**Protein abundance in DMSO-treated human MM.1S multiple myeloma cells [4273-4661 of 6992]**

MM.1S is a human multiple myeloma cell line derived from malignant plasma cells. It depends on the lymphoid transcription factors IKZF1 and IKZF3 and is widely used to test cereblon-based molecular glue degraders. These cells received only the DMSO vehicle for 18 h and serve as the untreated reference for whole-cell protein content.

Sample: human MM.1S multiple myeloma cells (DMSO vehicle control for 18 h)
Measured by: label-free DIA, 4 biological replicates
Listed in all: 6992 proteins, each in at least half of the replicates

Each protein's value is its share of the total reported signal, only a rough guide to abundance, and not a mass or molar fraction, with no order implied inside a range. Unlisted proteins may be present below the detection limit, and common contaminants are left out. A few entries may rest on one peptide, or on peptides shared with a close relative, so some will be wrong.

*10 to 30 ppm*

| gene | name |
| --- | --- |
| ACOX1 | Peroxisomal acyl-coenzyme A oxidase 1 |
| ACSF2 | Medium-chain acyl-CoA ligase ACSF2, mitochondrial |
| ACSS2 | Acetyl-coenzyme A synthetase, cytoplasmic |
| AGAP3/AGAP1 | Arf-GAP with GTPase, ANK repeat and PH domain-containing protein 3 |
| AIFM2 | Ferroptosis suppressor protein 1 |
| AIRIM | AFG2-interacting ribosome maturation factor |
| AK4 | Adenylate kinase 4, mitochondrial |
| AKAP13 | A-kinase anchor protein 13 |
| AKNA | Microtubule organization protein AKNA |
| AKT1 | RAC-alpha serine/threonine-protein kinase |
| AMPD3 | AMP deaminase 3 |
| ANAPC5 | Anaphase-promoting complex subunit 5 |
| ANGEL2 | Protein angel homolog 2 |
| ANKRD36B/ANKRD36/ANKRD36C | Ankyrin repeat domain-containing protein 36B |
| AP1G2 | AP-1 complex subunit gamma-like 2 |
| AP5Z1 | AP-5 complex subunit zeta-1 |
| APOO | MICOS complex subunit MIC26 |
| APPL2 | DCC-interacting protein 13-beta |
| ARID1B | AT-rich interactive domain-containing protein 1B |
| ARL14EP | ARL14 effector protein |
| ARSB | Arylsulfatase B |
| ATE1 | Arginyl-tRNA--protein transferase 1 |
| ATG2A/ATG2B | Autophagy-related protein 2 homolog A |
| ATP1B3 | Sodium/potassium-transporting ATPase subunit beta-3 |
| ATP5MF | ATP synthase F(0) complex subunit f, mitochondrial |
| ATP5PB | ATP synthase peripheral stalk subunit b, mitochondrial |
| ATP7A | Copper-transporting ATPase 1 |
| ATPAF2 | ATP synthase mitochondrial F1 complex assembly factor 2 |
| BAZ2A | Bromodomain adjacent to zinc finger domain protein 2A |
| BBX | HMG box transcription factor BBX |
| BCAS3 | BCAS3 microtubule associated cell migration factor |
| BLOC1S4 | Biogenesis of lysosome-related organelles complex 1 subunit 4 |
| BMI1 | Polycomb complex protein BMI-1 |
| BRCA1 | Breast cancer type 1 susceptibility protein |
| BRPF1 | Peregrin |
| BRWD1 | Bromodomain and WD repeat-containing protein 1 |
| BSDC1 | BSD domain-containing protein 1 |
| BSPRY | B box and SPRY domain-containing protein |
| C11orf96 | Uncharacterized protein C11orf96 |
| C2orf69 | Mitochondrial protein C2orf69 |
| C2orf76 | UPF0538 protein C2orf76 |
| C5orf24 | UPF0461 protein C5orf24 |
| C8orf82 | UPF0598 protein C8orf82 |
| CABLES1 | CDK5 and ABL1 enzyme substrate 1 |
| CALCOCO1 | Calcium-binding and coiled-coil domain-containing protein 1 |
| CAMSAP2 | Calmodulin-regulated spectrin-associated protein 2 |
| CASP8 | Caspase-8 |
| CBX8 | Chromobox protein homolog 8 |
| CD38 | ADP-ribosyl cyclase/cyclic ADP-ribose hydrolase 1 |
| CDC20 | Cell division cycle protein 20 homolog |
| CDC37 | Hsp90 co-chaperone Cdc37 |
| CDCA2 | Cell division cycle-associated protein 2 |
| CDCA3 | Cell division cycle-associated protein 3 |
| CEND1 | Cell cycle exit and neuronal differentiation protein 1 |
| CENPH | Centromere protein H |
| CEP104 | Centrosomal protein of 104 kDa |
| CEP192 | Centrosomal protein of 192 kDa |
| CHD2 | Chromodomain-helicase-DNA-binding protein 2 |
| CLN6 | Ceroid-lipofuscinosis neuronal protein 6 |
| CMC4 | Cx9C motif-containing protein 4 |
| COG3 | Conserved oligomeric Golgi complex subunit 3 |
| COG6 | Conserved oligomeric Golgi complex subunit 6 |
| COG8 | Conserved oligomeric Golgi complex subunit 8 |
| COMTD1 | Catechol O-methyltransferase domain-containing protein 1 |
| CPNE9/CPNE5/CPNE8 | Copine-9 |
| CRBN | Protein cereblon |
| CXorf38 | Uncharacterized protein CXorf38 |
| CYB5R4 | Cytochrome b5 reductase 4 |
| DCAF16 | DDB1- and CUL4-associated factor 16 |
| DDX28 | Probable ATP-dependent RNA helicase DDX28 |
| DENND4A | C-myc promoter-binding protein |
| DESI1 | Desumoylating isopeptidase 1 |
| DESI2 | Deubiquitinase DESI2 |
| DGCR8 | Microprocessor complex subunit DGCR8 |
| DGLUCY | D-glutamate cyclase, mitochondrial |
| DHX34 | Probable ATP-dependent RNA helicase DHX34 |
| DHX35 | Probable ATP-dependent RNA helicase DHX35 |
| DNAJB2 | DnaJ homolog subfamily B member 2 |
| DOCK7 | Dedicator of cytokinesis protein 7 |
| DVL3 | Segment polarity protein dishevelled homolog DVL-3 |
| EAF1 | ELL-associated factor 1 |
| EAPP | E2F-associated phosphoprotein |
| EDRF1 | Erythroid differentiation-related factor 1 |
| EEF2KMT/FAM86B2/FAM86B1 | Protein-lysine N-methyltransferase EEF2KMT |
| ELMO2 | Engulfment and cell motility protein 2 |
| EPHA3 | Ephrin type-A receptor 3 |
| ERCC6L | DNA excision repair protein ERCC-6-like |
| ESAM | Endothelial cell-selective adhesion molecule |
| ESCO2 | N-acetyltransferase ESCO2 |
| ETFDH | Electron transfer flavoprotein-ubiquinone oxidoreductase, mitochondrial |
| EXOC5 | Exocyst complex component 5 |
| F8A1 | 40-kDa huntingtin-associated protein |
| FABP6 | Gastrotropin |
| FAIM | Fas apoptotic inhibitory molecule 1 |
| FAM120A | Constitutive coactivator of PPAR-gamma-like protein 1 |
| FAM162A | Protein FAM162A |
| FAM32A | Protein FAM32A |
| FAM76B | Protein FAM76B |
| FAR1 | Fatty acyl-CoA reductase 1 |
| FARS2 | Phenylalanine--tRNA ligase, mitochondrial |
| FBXL15 | F-box/LRR-repeat protein 15 |
| FCF1 | rRNA-processing protein FCF1 homolog |
| FDX2 | Ferredoxin-2, mitochondrial |
| FHIP1B | FHF complex subunit HOOK-interacting protein 1B |
| FIGNL1 | Fidgetin-like protein 1 |
| FRA10AC1 | Protein FRA10AC1 |
| FUNDC2 | FUN14 domain-containing protein 2 |
| GBP2 | Guanylate-binding protein 2 |
| GIGYF1 | GRB10-interacting GYF protein 1 |
| GNPAT | Dihydroxyacetone phosphate acyltransferase |
| GOLM2 | Protein GOLM2 |
| GPS1 | COP9 signalosome complex subunit 1 |
| GPT2 | Alanine aminotransferase 2 |
| GTF2A1 | Transcription initiation factor IIA subunit 1 |
| GTF2H1 | General transcription factor IIH subunit 1 |
| GTF3C6 | General transcription factor 3C polypeptide 6 |
| GTPBP8 | GTP-binding protein 8 |
| GXYLT1 | Glucoside xylosyltransferase 1 |
| HAUS1 | HAUS augmin-like complex subunit 1 |
| HDAC3 | Histone deacetylase 3 |
| HERC5 | E3 ISG15--protein ligase HERC5 |
| HLA-A | HLA class I histocompatibility antigen, A alpha chain |
| HM13 | Signal peptide peptidase |
| HNRNPDL | Heterogeneous nuclear ribonucleoprotein D-like |
| HYCC2 | Hyccin 2 |
| IBTK | Inhibitor of Bruton tyrosine kinase |
| INAVA | Innate immunity activator protein |
| ING1 | Inhibitor of growth protein 1 |
| ING5/ING4 | Inhibitor of growth protein 5 |
| INTS2 | Integrator complex subunit 2 |
| INTS4 | Integrator complex subunit 4 |
| IPO8 | Importin-8 |
| IRF2BP1 | Interferon regulatory factor 2-binding protein 1 |
| ISCA2 | Iron-sulfur cluster assembly 2 homolog, mitochondrial |
| ITPKB/ITPKC | Inositol-trisphosphate 3-kinase B |
| KAT5 | Histone acetyltransferase KAT5 |
| KAT7 | Histone acetyltransferase KAT7 |
| KDM3A | Lysine-specific demethylase 3A |
| KDM4A | Lysine-specific demethylase 4A |
| KIF18B | Kinesin-like protein KIF18B |
| KIF20B | Kinesin-like protein KIF20B |
| KIF3B | Kinesin-like protein KIF3B |
| KLC4 | Kinesin light chain 4 |
| KLF13 | Krueppel-like factor 13 |
| KMT2D | Histone-lysine N-methyltransferase 2D |
| KNL1 | Outer kinetochore KNL1 complex subunit KNL1 |
| KNOP1 | Lysine-rich nucleolar protein 1 |
| KNTC1 | Kinetochore-associated protein 1 |
| LARP4B | La-related protein 4B |
| LENG1 | Leukocyte receptor cluster member 1 |
| LENG8 | Leukocyte receptor cluster member 8 |
| LMO4 | LIM domain transcription factor LMO4 |
| LNPK | Endoplasmic reticulum junction formation protein lunapark |
| LRRC20 | Leucine-rich repeat-containing protein 20 |
| LRRC41 | Leucine-rich repeat-containing protein 41 |
| LRRC58 | Leucine-rich repeat-containing protein 58 |
| LRSAM1 | E3 ubiquitin-protein ligase LRSAM1 |
| MALSU1 | Mitochondrial assembly of ribosomal large subunit protein 1 |
| MAN1A1 | Mannosyl-oligosaccharide 1,2-alpha-mannosidase IA |
| MANBA | Beta-mannosidase |
| MAP4 | Microtubule-associated protein |
| MAPK12 | Mitogen-activated protein kinase 12 |
| MARF1 | Meiosis regulator and mRNA stability factor 1 |
| MATR3 | Matrin-3 |
| MB21D2 | Nucleotidyltransferase MB21D2 |
| MBIP | MAP3K12-binding inhibitory protein 1 |
| MED10 | Mediator of RNA polymerase II transcription subunit 10 |
| MED12 | Mediator of RNA polymerase II transcription subunit 12 |
| MED7 | Mediator of RNA polymerase II transcription subunit 7 |
| METTL14 | N(6)-adenosine-methyltransferase non-catalytic subunit METTL14 |
| MFGE8 | Lactadherin |
| MIA2 | Melanoma inhibitory activity protein 2 |
| MIF4GD | MIF4G domain-containing protein |
| MITD1 | MIT domain-containing protein 1 |
| MKKS | Alternative protein MKKS |
| MKRN2 | E3 ubiquitin-protein ligase makorin-2 |
| MLH1 | DNA mismatch repair protein Mlh1 |
| MLLT1 | Protein ENL |
| MMS22L | Protein MMS22-like |
| MOCS2 | Molybdopterin synthase catalytic subunit |
| MOCS3 | Adenylyltransferase and sulfurtransferase MOCS3 |
| MRPL33 | Large ribosomal subunit protein bL33m |
| MRPS18C | Small ribosomal subunit protein bS18m |
| MRPS24 | Small ribosomal subunit protein uS3m |
| MTG1 | Mitochondrial ribosome-associated GTPase 1 |
| MTHFR | Methylenetetrahydrofolate reductase (NADPH) |
| MTMR3 | Phosphatidylinositol-3,5-bisphosphate 3-phosphatase MTMR3 |
| MTNAP1 | Mitochondrial nucleoid-associated protein 1 |
| MTO1 | 5-taurinomethyluridine-[tRNA] synthase subunit MTO1, mitochondrial |
| MTRES1 | Mitochondrial transcription rescue factor 1 |
| MUS81 | Structure-specific endonuclease subunit MUS81 |
| MVK | Mevalonate kinase |
| MYC | Myc proto-oncogene protein |
| MYL6B | Myosin light chain 6B |
| MYO19 | Unconventional myosin-XIX |
| MYO1B | Unconventional myosin-Ib |
| MYO9A | Unconventional myosin-IXa |
| NARF | Nuclear prelamin A recognition factor |
| NARS2 | Asparaginyl-tRNA synthetase |
| NAXD | ATP-dependent (S)-NAD(P)H-hydrate dehydratase |
| NBEAL1 | Neurobeachin-like protein 1 |
| NCAPH2 | Condensin-2 complex subunit H2 |
| NDOR1 | NADPH-dependent diflavin oxidoreductase 1 |
| NDUFAF5 | Arginine-hydroxylase NDUFAF5, mitochondrial |
| NDUFB9 | NADH dehydrogenase [ubiquinone] 1 beta subcomplex subunit 9 |
| NFKBIE | NF-kappa-B inhibitor epsilon |
| NFRKB | Nuclear factor related to kappa-B-binding protein |
| NISCH | Nischarin |
| NKAPD1 | Uncharacterized protein NKAPD1 |
| NME6 | Nucleoside diphosphate kinase 6 |
| NOL12 | Nucleolar protein 12 |
| NOP9 | Nucleolar protein 9 |
| NR2C1 | Nuclear receptor subfamily 2 group C member 1 |
| NSD2 | Histone-lysine N-methyltransferase NSD2 |
| NSMCE2 | E3 SUMO-protein ligase NSE2 |
| NSMCE3 | Non-structural maintenance of chromosomes element 3 homolog |
| NUDT1 | Oxidized purine nucleoside triphosphate hydrolase |
| NUDT4/NUDT4B | Diphosphoinositol polyphosphate phosphohydrolase 2 |
| ORC6 | Origin recognition complex subunit 6 |
| OSBPL2 | Oxysterol-binding protein-related protein 2 |
| OSGEPL1 | tRNA N6-adenosine threonylcarbamoyltransferase, mitochondrial |
| OTUD7B | OTU domain-containing protein 7B |
| P3H1 | Prolyl 3-hydroxylase 1 |
| PABIR1 | PPP2R1A-PPP2R2A-interacting phosphatase regulator 1 |
| PCBP2 | Poly(rC)-binding protein 2 |
| PCIF1 | mRNA (2'-O-methyladenosine-N(6)-)-methyltransferase |
| PCMTD1 | Protein-L-isoaspartate O-methyltransferase domain-containing protein 1 |
| PDCD2 | Programmed cell death protein 2 |
| PDE4DIP | Myomegalin |
| PDSS1 | All trans-polyprenyl-diphosphate synthase PDSS1 |
| PET100 | Protein PET100 homolog, mitochondrial |
| PEX14 | Peroxisomal membrane protein PEX14 |
| PHF1 | PHD finger protein 1 |
| PHF14 | PHD finger protein 14 |
| PIGT | GPI-anchor transamidase component PIGT |
| PIK3C2A | Phosphatidylinositol 4-phosphate 3-kinase C2 domain-containing subunit alpha |
| PIKFYVE | 1-phosphatidylinositol 3-phosphate 5-kinase |
| PKN2 | Serine/threonine-protein kinase N2 |
| PKNOX1 | Homeobox protein PKNOX1 |
| PLEKHA5 | Pleckstrin homology domain-containing family A member 5 |
| PLEKHF2 | Pleckstrin homology domain-containing family F member 2 |
| PLIN2 | Perilipin-2 |
| PNPLA2 | Patatin-like phospholipase domain-containing protein 2 |
| POLR2M | DNA-directed RNA polymerase II subunit GRINL1A |
| POLR3H | DNA-directed RNA polymerase III subunit RPC8 |
| PON2 | Serum paraoxonase/arylesterase 2 |
| PPM1H | Protein phosphatase 1H |
| PPP1R11 | E3 ubiquitin-protein ligase PPP1R11 |
| PPP1R16B | Protein phosphatase 1 regulatory inhibitor subunit 16B |
| PPP2R2D | Serine/threonine-protein phosphatase 2A 55 kDa regulatory subunit B delta isoform |
| PPP3CC | Serine/threonine-protein phosphatase 2B catalytic subunit gamma isoform |
| PRDM2 | PR domain zinc finger protein 2 |
| PREPL | Prolyl endopeptidase-like |
| PRKAB2/PRKAB1 | 5'-AMP-activated protein kinase subunit beta-2 |
| PRKCI | Protein kinase C iota type |
| PRR12 | Proline-rich protein 12 |
| PSTPIP2 | Proline-serine-threonine phosphatase-interacting protein 2 |
| PTP4A1 | Protein tyrosine phosphatase type IVA 1 |
| PTPRZ1 | Receptor-type tyrosine-protein phosphatase zeta |
| PYROXD1 | Pyridine nucleotide-disulfide oxidoreductase domain-containing protein 1 |
| QRSL1 | Glutamyl-tRNA(Gln) amidotransferase subunit A, mitochondrial |
| R3HCC1 | R3H and coiled-coil domain-containing protein 1 |
| R3HDM4 | R3H domain-containing protein 4 |
| RAB28 | Ras-related protein Rab-28 |
| RAB43 | Ras-related protein Rab-43 |
| RAB9A/RAB9B | Ras-related protein Rab-9A |
| RABGEF1 | Rab5 GDP/GTP exchange factor |
| RALA | Ras-related protein Ral-A |
| RALBP1 | RalA-binding protein 1 |
| RANBP10 | Ran-binding protein 10 |
| RAPGEF1 | Rap guanine nucleotide exchange factor 1 |
| RB1CC1 | RB1-inducible coiled-coil protein 1 |
| RBCK1 | RanBP-type and C3HC4-type zinc finger-containing protein 1 |
| RBM23 | Probable RNA-binding protein 23 |
| RBM26 | RNA-binding protein 26 |
| RBM4B | RNA-binding protein 4B |
| RCHY1 | RING finger and CHY zinc finger domain-containing protein 1 |
| REEP3 | Receptor expression-enhancing protein 3 |
| RGS3 | Regulator of G-protein signaling 3 |
| RINT1 | RAD50-interacting protein 1 |
| RMC1 | Regulator of MON1-CCZ1 complex |
| RNF123 | E3 ubiquitin-protein ligase RNF123 |
| RNF25 | E3 ubiquitin-protein ligase RNF25 |
| RPGRIP1L | Protein fantom |
| RPL26L1 | Ribosomal protein uL24-like |
| RPP21 | Ribonuclease P protein subunit p21 |
| RPS6KA1 | Ribosomal protein S6 kinase alpha-1 |
| RPUSD3 | Mitochondrial mRNA pseudouridine synthase RPUSD3 |
| RRP36 | Ribosomal RNA processing protein 36 homolog |
| RUNX1 | Runt-related transcription factor 1 |
| RUSC1 | AP-4 complex accessory subunit RUSC1 |
| RXRB | Retinoic acid receptor RXR-beta |
| SBNO1 | Protein strawberry notch homolog 1 |
| SCAPER | S phase cyclin A-associated protein in the endoplasmic reticulum |
| SEMA4D | Semaphorin-4D |
| SEPSECS | O-phosphoseryl-tRNA(Sec) selenium transferase |
| SETD1A | Histone-lysine N-methyltransferase SETD1A |
| SETD3 | Actin-histidine N-methyltransferase |
| SETMAR | Histone-lysine N-methyltransferase SETMAR |
| SFT2D3 | Vesicle transport protein SFT2C |
| SH2D4A | SH2 domain-containing protein 4A |
| SH3BP5L | SH3 domain-binding protein 5-like |
| SHFL | Shiftless antiviral inhibitor of ribosomal frameshifting protein |
| SKA3 | Spindle and kinetochore-associated protein 3 |
| SLC35A4 | SLC35A4 upstream open reading frame protein |
| SLC9A9 | Sodium/hydrogen exchanger 9 |
| SMIM12 | Small integral membrane protein 12 |
| SMTN | Smoothelin |
| SOD2 | Superoxide dismutase [Mn], mitochondrial |
| SPHK2 | Sphingosine kinase 2 |
| SRPRB | Signal recognition particle receptor subunit beta |
| SRSF8 | Serine/arginine-rich splicing factor 8 |
| ST6GAL1 | Beta-galactoside alpha-2,6-sialyltransferase 1 |
| STK17A | Serine/threonine-protein kinase 17A |
| STX6 | Syntaxin-6 |
| STXBP3 | Syntaxin-binding protein 3 |
| STXBP6 | Syntaxin-binding protein 6 |
| SULT1C2 | Sulfotransferase 1C2 |
| SURF2 | Surfeit locus protein 2 |
| TAF5 | Transcription initiation factor TFIID subunit 5 |
| TANC2 | Protein TANC2 |
| TAOK1 | Serine/threonine-protein kinase TAO1 |
| TASOR | Protein TASOR |
| TAX1BP3 | Tax1-binding protein 3 |
| TBC1D20 | TBC1 domain family member 20 |
| TBC1D25 | TBC1 domain family member 25 |
| TBPL1 | TATA box-binding protein-like 1 |
| TCEAL4 | Transcription elongation factor A protein-like 4 |
| TCF3 | Transcription factor E2-alpha |
| TDP1 | Tyrosyl-DNA phosphodiesterase 1 |
| TDRD3 | Tudor domain-containing protein 3 |
| TEDC1 | Tubulin epsilon and delta complex protein 1 |
| TENT2 | Poly(A) RNA polymerase GLD2 |
| TEX9 | Testis-expressed protein 9 |
| TFB1M | Dimethyladenosine transferase 1, mitochondrial |
| TGFBRAP1 | Transforming growth factor-beta receptor-associated protein 1 |
| THNSL1 | Threonine synthase-like 1 |
| TLE5 | TLE family member 5 |
| TMEM115 | Transmembrane protein 115 |
| TMEM165 | Putative divalent cation/proton antiporter TMEM165 |
| TMEM168 | Transmembrane protein 168 |
| TMEM30B/TMEM30A | Cell cycle control protein 50B |
| TMOD1 | Tropomodulin-1 |
| TMX2 | Thioredoxin-related transmembrane protein 2 |
| TNFRSF17 | Tumor necrosis factor receptor superfamily member 17 |
| TOP3A | DNA topoisomerase 3-alpha |
| TOP3B | DNA topoisomerase 3-beta-1 |
| TOPBP1 | DNA topoisomerase 2-binding protein 1 |
| TOR1B | Torsin-1B |
| TPPP | Tubulin polymerization-promoting protein |
| TRAPPC10 | Trafficking protein particle complex subunit 10 |
| TRIM11 | E3 ubiquitin-protein ligase TRIM11 |
| TRIM27 | Zinc finger protein RFP |
| TRIP10 | Cdc42-interacting protein 4 |
| TRNAU1AP | tRNA selenocysteine 1-associated protein 1 |
| TRPV2 | Transient receptor potential cation channel subfamily V member 2 |
| TSEN2 | tRNA-splicing endonuclease subunit Sen2 |
| TSEN34 | tRNA-splicing endonuclease subunit Sen34 |
| TSEN54 | tRNA-splicing endonuclease subunit Sen54 |
| TSPAN31 | Tetraspanin-31 |
| TTC38 | Tetratricopeptide repeat protein 38 |
| TTC7A | Tetratricopeptide repeat protein 7A |
| TTK | Dual specificity protein kinase TTK |
| UBE2F | NEDD8-conjugating enzyme UBE2F |
| UBR1 | E3 ubiquitin-protein ligase UBR1 |
| UBR2 | E3 ubiquitin-protein ligase UBR2 |
| UCK1 | Uridine-cytidine kinase 1 |
| UPF3B | Regulator of nonsense transcripts 3B |
| USP3 | Ubiquitin carboxyl-terminal hydrolase 3 |
| USP34 | Ubiquitin carboxyl-terminal hydrolase 34 |
| VAMP4 | Vesicle-associated membrane protein 4 |
| VAPB | Vesicle-associated membrane protein-associated protein B/C |
| VMA22 | Vacuolar ATPase assembly protein VMA22 |
| VPS41 | Vacuolar protein sorting-associated protein 41 homolog |
| WEE1 | Wee1-like protein kinase |
| WRNIP1 | ATPase WRNIP1 |
| XYLB | Xylulose kinase |
| YEATS2 | YEATS domain-containing protein 2 |
| YIPF4 | Protein YIPF4 |
| YOD1 | Ubiquitin thioesterase OTU1 |
| YY2/YY1 | Transcription factor YY2 |
| ZC2HC1A | Zinc finger C2HC domain-containing protein 1A |
| ZFYVE16 | Zinc finger FYVE domain-containing protein 16 |
| ZMIZ1 | Zinc finger MIZ domain-containing protein 1 |
| ZMYM4 | Zinc finger MYM-type protein 4 |
| ZNF148 | Zinc finger protein 148 |
| ZNF292 | Zinc finger protein 292 |
| ZNF346 | Zinc finger protein 346 |
| ZNF609 | Zinc finger protein 609 |